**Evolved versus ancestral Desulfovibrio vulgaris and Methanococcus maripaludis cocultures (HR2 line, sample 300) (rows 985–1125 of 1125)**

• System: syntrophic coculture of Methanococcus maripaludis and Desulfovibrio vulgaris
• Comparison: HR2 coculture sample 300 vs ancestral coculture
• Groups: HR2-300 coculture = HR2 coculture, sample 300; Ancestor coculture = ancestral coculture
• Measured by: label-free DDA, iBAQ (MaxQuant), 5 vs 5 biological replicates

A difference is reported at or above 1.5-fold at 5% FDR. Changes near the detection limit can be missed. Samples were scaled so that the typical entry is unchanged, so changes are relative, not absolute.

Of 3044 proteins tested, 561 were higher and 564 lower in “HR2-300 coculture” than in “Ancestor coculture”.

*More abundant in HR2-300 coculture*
MMP0278 (CBS domain-containing protein) from Methanococcus maripaludis: 1.6×, 5/5 agree, q=0.02; DVU_1065 (Peptidyl-prolyl cis-trans isomerse domain protein) from Nitratidesulfovibrio vulgaris: 1.6×, 5/5 agree, q=2e-05; DVU_1901 (Peptidyl-prolyl cis-trans isomerase domain protein) from Nitratidesulfovibrio vulgaris: 1.6×, 5/5 agree, q=0.0002; fusA (Elongation factor G) from Nitratidesulfovibrio vulgaris: 1.6×, 5/5 agree, q=1e-06; bamD (Outer membrane protein assembly factor BamD) from Nitratidesulfovibrio vulgaris: 1.6×, 5/5 agree, q=5e-05; DVU_3230 (Flagellar synthesis regulator FleN) from Nitratidesulfovibrio vulgaris: 1.6×, 5/5 agree, q=0.002; DVU_2583 (Lipoprotein, putative) from Nitratidesulfovibrio vulgaris: 1.6×, 5/5 agree, q=0.002; DVU_1537 (Lipoprotein, putative) from Nitratidesulfovibrio vulgaris: 1.6×, 5/5 agree, q=3e-05; DVU_0352 (Aminotransferase, DegT/DnrJ/EryC1/StrS family) from Nitratidesulfovibrio vulgaris: 1.6×, 5/5 agree, q=0.0008; rlmE (Ribosomal RNA large subunit methyltransferase E) from Nitratidesulfovibrio vulgaris: 1.6×, 5/5 agree, q=0.003.
DVU_2295 (Histidine kinase) from Nitratidesulfovibrio vulgaris: 1.6×, 5/5 agree, q=0.0006; pcn (DNA polymerase sliding clamp) from Methanococcus maripaludis: 1.6×, 5/5 agree, q=0.0003; DVU_0941 (Peptidase, M16 family) from Nitratidesulfovibrio vulgaris: 1.6×, 5/5 agree, q=4e-05; DVU_1882 (HDIG domain protein) from Nitratidesulfovibrio vulgaris: 1.6×, 5/5 agree, q=0.01; DVU_1469 (Ribosomal protein S1, putative) from Nitratidesulfovibrio vulgaris: 1.6×, 5/5 agree, q=5e-06; DVU_0358 (Class I SAM-dependent methyltransferase) from Nitratidesulfovibrio vulgaris: 1.6×, 5/5 agree, q=0.02; MMP1021 (Uncharacterized protein) from Methanococcus maripaludis: 1.6×, 5/5 agree, q=0.02; DVU_1688 (1-acyl-sn-glycerol-3-phosphate acyltransferase, putative) from Nitratidesulfovibrio vulgaris: 1.6×, 5/5 agree, q=0.0008; fabG (3-oxoacyl-[acyl-carrier-protein] reductase) from Nitratidesulfovibrio vulgaris: 1.6×, 5/5 agree, q=6e-05; DVU_3255 (Transcriptional regulator, CopG family) from Nitratidesulfovibrio vulgaris: 1.6×, 5/5 agree, q=0.01.
MMP0020 (Putative nickel-responsive regulator) from Methanococcus maripaludis: 1.6×, 5/5 agree, q=0.02; DVU_0935 (Histidine kinase) from Nitratidesulfovibrio vulgaris: 1.6×, 5/5 agree, q=0.0005; DVU_1585 (5-methyltetrahydrofolate--homocysteine methyltransferase) from Nitratidesulfovibrio vulgaris: 1.6×, 5/5 agree, q=0.0009; DVU_2784 (Dehydrogenase, FMN-dependent family) from Nitratidesulfovibrio vulgaris: 1.6×, 5/5 agree, q=2e-06; MMP1016 (CBS domain-containing protein) from Methanococcus maripaludis: 1.6×, 5/5 agree, q=0.0002; hdrB1 (H(2)/formate:CoB-CoM heterodisulfide,ferredoxin reductase subunit B1) from Methanococcus maripaludis: 1.6×, 5/5 agree, q=0.0005; DVU_2326 (Conserved domain protein) from Nitratidesulfovibrio vulgaris: 1.6×, 5/5 agree, q=0.04; DVU_0943 (UPF0324 membrane protein DVU_0943) from Nitratidesulfovibrio vulgaris: 1.6×, 5/5 agree, q=0.02; DVU_1782 (Iron-sulfur cluster-binding protein) from Nitratidesulfovibrio vulgaris: 1.6×, 5/5 agree, q=0.004; MMP0585 (Universal stress protein (Usp)) from Methanococcus maripaludis: 1.6×, 5/5 agree, q=0.0002.
MMP1251 (CBS domain-containing protein) from Methanococcus maripaludis: 1.6×, 5/5 agree, q=0.03; DVU_1627 (ABC transporter, ATP-binding protein) from Nitratidesulfovibrio vulgaris: 1.6×, 5/5 agree, q=0.001; DVU_1857 (Methyl-accepting chemotaxis protein) from Nitratidesulfovibrio vulgaris: 1.6×, 5/5 agree, q=9e-06; MMP0961 (DUF2193 domain-containing protein) from Methanococcus maripaludis: 1.6×, 5/5 agree, q=0.002; DVU_2288 (Hydrogenase, CooL subunit, putative) from Nitratidesulfovibrio vulgaris: 1.6×, 5/5 agree, q=0.02; DVU_0277 (Transcriptional regulator, AraC family) from Nitratidesulfovibrio vulgaris: 1.6×, 5/5 agree, q=0.02; relA (GTP pyrophosphokinase) from Nitratidesulfovibrio vulgaris: 1.6×, 5/5 agree, q=0.05; rpsU (Small ribosomal subunit protein bS21) from Nitratidesulfovibrio vulgaris: 1.5×, 5/5 agree, q=0.003; atpA (ATP synthase subunit alpha) from Nitratidesulfovibrio vulgaris: 1.5×, 5/5 agree, q=1e-05; MMP1134 (Type A flavoprotein) from Methanococcus maripaludis: 1.5×, 5/5 agree, q=0.008.
divIVA (Cell division initiation protein DivIVA) from Nitratidesulfovibrio vulgaris: 1.5×, 5/5 agree, q=0.002; MMP0601 (Probable minor pilin MMP0601) from Methanococcus maripaludis: 1.5×, 5/5 agree, q=0.001; fumC (Fumarate hydratase class II) from Nitratidesulfovibrio vulgaris: 1.5×, 5/5 agree, q=0.02; DVU_2370 (Outer membrane protein OmpH, putative) from Nitratidesulfovibrio vulgaris: 1.5×, 5/5 agree, q=0.0007; malQ (4-alpha-glucanotransferase) from Nitratidesulfovibrio vulgaris: 1.5×, 5/5 agree, q=0.004; hmgA (3-hydroxy-3-methylglutaryl coenzyme A reductase) from Methanococcus maripaludis: 1.5×, 5/5 agree, q=0.02; ptB (Phosphotransbutyrylase) from Nitratidesulfovibrio vulgaris: 1.5×, 5/5 agree, q=0.004; DVU_1343 (Cation ABC transporter, periplasmc-binding protein) from Nitratidesulfovibrio vulgaris: 1.5×, 5/5 agree, q=0.0003; ftr (Formylmethanofuran--tetrahydromethanopterin formyltransferase) from Methanococcus maripaludis: 1.5×, 5/5 agree, q=0.004; gcvPB (Glycine dehydrogenase (aminomethyl-transferring)) from Nitratidesulfovibrio vulgaris: 1.5×, 5/5 agree, q=0.0004.
fabI (Enoyl-[acyl-carrier-protein] reductase) from Nitratidesulfovibrio vulgaris: 1.5×, 5/5 agree, q=5e-05; DVU_2074 (Chemotaxis protein CheW) from Nitratidesulfovibrio vulgaris: 1.5×, 5/5 agree, q=0.001; gcvPA (Probable glycine dehydrogenase (decarboxylating) subunit 1) from Nitratidesulfovibrio vulgaris: 1.5×, 5/5 agree, q=0.0006; DVU_0105 (Glutamine ABC transporter, ATP-binding protein) from Nitratidesulfovibrio vulgaris: 1.5×, 5/5 agree, q=0.02; DVU_2014 (Metallo-beta-lactamase family protein) from Nitratidesulfovibrio vulgaris: 1.5×, 5/5 agree, q=0.0005; dapL (LL-diaminopimelate aminotransferase) from Nitratidesulfovibrio vulgaris: 1.5×, 5/5 agree, q=0.003; MMP0559 (DJ-1_PfpI domain-containing protein) from Methanococcus maripaludis: 1.5×, 5/5 agree, q=0.0004; MMP0291 (Hydrogenase expression/formation protein related) from Methanococcus maripaludis: 1.5×, 5/5 agree, q=0.01; DVU_1236 (Amino acid ABC transporter, ATP-binding protein) from Nitratidesulfovibrio vulgaris: 1.5×, 5/5 agree, q=0.03; paaK-3 (Phenylacetate-coenzyme A ligase) from Nitratidesulfovibrio vulgaris: 1.5×, 5/5 agree, q=0.002.
DVU_1758 (Lipoprotein, putative) from Nitratidesulfovibrio vulgaris: 1.5×, 5/5 agree, q=0.03; acpP (Acyl carrier protein) from Nitratidesulfovibrio vulgaris: 1.5×, 5/5 agree, q=0.001; tfb (Transcription initiation factor IIB) from Methanococcus maripaludis: 1.5×, 5/5 agree, q=0.002; fdrA (Fumarate reductase, flavoprotein subunit) from Nitratidesulfovibrio vulgaris: 1.5×, 5/5 agree, q=0.01; DVU_2336 (Carboxyl-terminal protease) from Nitratidesulfovibrio vulgaris: 1.5×, 5/5 agree, q=0.004.

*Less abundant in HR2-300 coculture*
DVU_1835 (Biotin--acetyl-CoA-carboxylase ligase) from Nitratidesulfovibrio vulgaris: 1.7×, 5/5 agree, q=0.02; DVU_0411 (Heptosyltransferase family protein) from Nitratidesulfovibrio vulgaris: 1.7×, 5/5 agree, q=0.05; DVU_1419 (Sigma-54 dependent transcriptional regulator/response regulator) from Nitratidesulfovibrio vulgaris: 1.7×, 5/5 agree, q=0.0005; MMP0344 (Conserved hypothetical archaeal protein) from Methanococcus maripaludis: 1.7×, 5/5 agree, q=0.0002; DVU_3026 (L-lactate permease) from Nitratidesulfovibrio vulgaris: 1.7×, 5/5 agree, q=0.02; rpsB (Small ribosomal subunit protein uS2) from Nitratidesulfovibrio vulgaris: 1.7×, 5/5 agree, q=7e-07; DVU_2352 (Glycosyl transferase, group 2 family protein) from Nitratidesulfovibrio vulgaris: 1.7×, 5/5 agree, q=0.01; cbiF (Precorrin-4 C11-methyltransferase) from Methanococcus maripaludis: 1.7×, 5/5 agree, q=0.03; rpsJ (Small ribosomal subunit protein uS10) from Nitratidesulfovibrio vulgaris: 1.7×, 5/5 agree, q=0.001; prfB (Peptide chain release factor 2) from Nitratidesulfovibrio vulgaris: 1.7×, 5/5 agree, q=0.02; rpsF (Small ribosomal subunit protein bS6) from Nitratidesulfovibrio vulgaris: 1.6×, 5/5 agree, q=6e-05; prsA (Ribose-phosphate pyrophosphokinase) from Nitratidesulfovibrio vulgaris: 1.6×, 5/5 agree, q=0.0001; rpl24 (Large ribosomal subunit protein uL24) from Methanococcus maripaludis: 1.6×, 5/5 agree, q=0.01; MMP0618 (Uncharacterized protein MMP0618) from Methanococcus maripaludis: 1.6×, 5/5 agree, q=0.002; MMP0693 (Aminoacyl-tRNA synthetase, class II) from Methanococcus maripaludis: 1.6×, 5/5 agree, q=0.02; rplE (Large ribosomal subunit protein uL5) from Nitratidesulfovibrio vulgaris: 1.6×, 5/5 agree, q=2e-05; DVU_1093 (HAD-superfamily hydrolase, subfamily IA, variant 3) from Nitratidesulfovibrio vulgaris: 1.6×, 5/5 agree, q=0.01; argC (N-acetyl-gamma-glutamyl-phosphate reductase) from Methanococcus maripaludis: 1.6×, 5/5 agree, q=0.0002; DVU_3206 (Phosphoribosylaminoimidazolecarboxamide formyltransferase, putative) from Nitratidesulfovibrio vulgaris: 1.6×, 5/5 agree, q=1e-05; rplW (Large ribosomal subunit protein uL23) from Nitratidesulfovibrio vulgaris: 1.6×, 5/5 agree, q=0.0003.
hypF (Carbamoyltransferase HypF) from Nitratidesulfovibrio vulgaris: 1.6×, 5/5 agree, q=0.01; DVU_0759 (Peptidase, M29 family) from Nitratidesulfovibrio vulgaris: 1.6×, 5/5 agree, q=0.04; DVU_2771 (Tim44 domain-containing protein) from Nitratidesulfovibrio vulgaris: 1.6×, 5/5 agree, q=0.0007; engB (Probable GTP-binding protein EngB) from Nitratidesulfovibrio vulgaris: 1.6×, 5/5 agree, q=0.002; rpsH (Small ribosomal subunit protein uS8) from Nitratidesulfovibrio vulgaris: 1.6×, 5/5 agree, q=0.0001; hom (Homoserine dehydrogenase) from Methanococcus maripaludis: 1.6×, 5/5 agree, q=0.01; pgm (Phosphoglucomutase (alpha-D-glucose-1,6-bisphosphate-dependent)) from Nitratidesulfovibrio vulgaris: 1.6×, 5/5 agree, q=0.03; rplA (Large ribosomal subunit protein uL1) from Nitratidesulfovibrio vulgaris: 1.6×, 5/5 agree, q=3e-05; rplS (Large ribosomal subunit protein bL19) from Nitratidesulfovibrio vulgaris: 1.6×, 5/5 agree, q=4e-06; MMP1304 (Response regulator receiver) from Methanococcus maripaludis: 1.6×, 5/5 agree, q=0.04; MMP0141 (Conserved archaeal protein) from Methanococcus maripaludis: 1.6×, 5/5 agree, q=0.03; rpl13 (Large ribosomal subunit protein uL13) from Methanococcus maripaludis: 1.6×, 5/5 agree, q=4e-05; DVU_0421 (Agmatinase, putative) from Nitratidesulfovibrio vulgaris: 1.6×, 5/5 agree, q=0.002; rplJ (Large ribosomal subunit protein uL10) from Nitratidesulfovibrio vulgaris: 1.6×, 5/5 agree, q=7e-05; rbo (Desulfoferrodoxin, ferrous iron-binding site) from Methanococcus maripaludis: 1.6×, 5/5 agree, q=0.003; DVU_0241 (MTH1175-like domain family protein) from Nitratidesulfovibrio vulgaris: 1.6×, 5/5 agree, q=1e-06; purE (N5-carboxyaminoimidazole ribonucleotide mutase) from Nitratidesulfovibrio vulgaris: 1.6×, 5/5 agree, q=0.001; rnr (Ribonuclease R) from Nitratidesulfovibrio vulgaris: 1.6×, 5/5 agree, q=9e-05; csaA (Chaperone CsaA) from Nitratidesulfovibrio vulgaris: 1.6×, 5/5 agree, q=0.01; DVU_1463 (Precorrin-2 dehydrogenase) from Nitratidesulfovibrio vulgaris: 1.6×, 5/5 agree, q=0.01.
MMP0076 (TRAM domain-containing protein) from Methanococcus maripaludis: 1.6×, 5/5 agree, q=0.002; queC (7-cyano-7-deazaguanine synthase) from Nitratidesulfovibrio vulgaris: 1.6×, 5/5 agree, q=0.02; rpl18e (Large ribosomal subunit protein eL18) from Methanococcus maripaludis: 1.6×, 5/5 agree, q=7e-05; nusG (Transcription termination/antitermination protein NusG) from Nitratidesulfovibrio vulgaris: 1.6×, 5/5 agree, q=0.0002; DVU_0024 (Transcriptional regulator) from Nitratidesulfovibrio vulgaris: 1.6×, 5/5 agree, q=0.005; fruB (Coenzyme F420-reducing hydrogenase subunit beta) from Methanococcus maripaludis: 1.6×, 5/5 agree, q=8e-06; MMP0157 (DNA-binding protein MMP0157) from Methanococcus maripaludis: 1.6×, 5/5 agree, q=0.008; DVU_0681 (Histidine kinase) from Nitratidesulfovibrio vulgaris: 1.6×, 5/5 agree, q=0.02; DVU_0143 (YkgJ family cysteine cluster protein) from Nitratidesulfovibrio vulgaris: 1.6×, 5/5 agree, q=0.002; DVU_0029 (Hydantoinase/oxoprolinase family protein) from Nitratidesulfovibrio vulgaris: 1.6×, 5/5 agree, q=0.04; rplC (Large ribosomal subunit protein uL3) from Nitratidesulfovibrio vulgaris: 1.6×, 5/5 agree, q=7e-05; MMP0884 (Uncharacterized protein) from Methanococcus maripaludis: 1.6×, 5/5 agree, q=0.001; alr (Alanine racemase) from Methanococcus maripaludis: 1.6×, 5/5 agree, q=0.02; DVU_0128 (Membrane protein, putative) from Nitratidesulfovibrio vulgaris: 1.6×, 5/5 agree, q=0.007; DVU_3212 (Pyridine nucleotide-disulfide oxidoreductase) from Nitratidesulfovibrio vulgaris: 1.5×, 5/5 agree, q=5e-06; lysS (Lysine--tRNA ligase) from Methanococcus maripaludis: 1.5×, 5/5 agree, q=0.02; fwdF (Tungsten containing formylmethanofuran dehydrogenase, subunit F) from Methanococcus maripaludis: 1.5×, 5/5 agree, q=7e-05; MMP0262 (Uncharacterized protein) from Methanococcus maripaludis: 1.5×, 5/5 agree, q=0.004; rpe (Ribulose-phosphate 3-epimerase) from Nitratidesulfovibrio vulgaris: 1.5×, 5/5 agree, q=0.0007; DVU_1597 (Sulfite reductase, assimilatory-type) from Nitratidesulfovibrio vulgaris: 1.5×, 5/5 agree, q=0.0003.
MMP1569 (Conserved hypothetical archaeal protein) from Methanococcus maripaludis: 1.5×, 5/5 agree, q=0.04; rplT (Large ribosomal subunit protein bL20) from Nitratidesulfovibrio vulgaris: 1.5×, 5/5 agree, q=0.0005; rplL (Large ribosomal subunit protein bL12) from Nitratidesulfovibrio vulgaris: 1.5×, 5/5 agree, q=0.0002; DVU_0037 (Uncharacterized protein) from Nitratidesulfovibrio vulgaris: 1.5×, 5/5 agree, q=0.009; DVU_2442 (Heat shock protein, Hsp20 family) from Nitratidesulfovibrio vulgaris: 1.5×, 5/5 agree, q=4e-05; pyrE (Orotate phosphoribosyltransferase) from Nitratidesulfovibrio vulgaris: 1.5×, 5/5 agree, q=0.002; DVU_2320 (3-octaprenyl-4-hydroxybenzoate carboxy-lyase family protein) from Nitratidesulfovibrio vulgaris: 1.5×, 5/5 agree, q=0.004; ilvN (Acetohydroxyacid synthase small subunit) from Methanococcus maripaludis: 1.5×, 5/5 agree, q=0.02; DVU_0068 (GTPase) from Nitratidesulfovibrio vulgaris: 1.5×, 5/5 agree, q=0.005; DVU_2141 (Nucleic acid-binding protein, putative) from Nitratidesulfovibrio vulgaris: 1.5×, 5/5 agree, q=0.01; rplV (Large ribosomal subunit protein uL22) from Nitratidesulfovibrio vulgaris: 1.5×, 5/5 agree, q=0.0002; aor (Aldehyde:ferredoxin oxidoreductase, tungsten-containing) from Nitratidesulfovibrio vulgaris: 1.5×, 5/5 agree, q=9e-06; DVU_2683 (L-lactate permease) from Nitratidesulfovibrio vulgaris: 1.5×, 5/5 agree, q=0.009; DVU_0354 (Conserved domain protein) from Nitratidesulfovibrio vulgaris: 1.5×, 5/5 agree, q=0.002; DVU_3177 (Uncharacterized protein) from Nitratidesulfovibrio vulgaris: 1.5×, 2/2 agree, q=0.01; MMP1337 (Hydrogenase maturation protease, related) from Methanococcus maripaludis: 1.5×, 5/5 agree, q=0.02.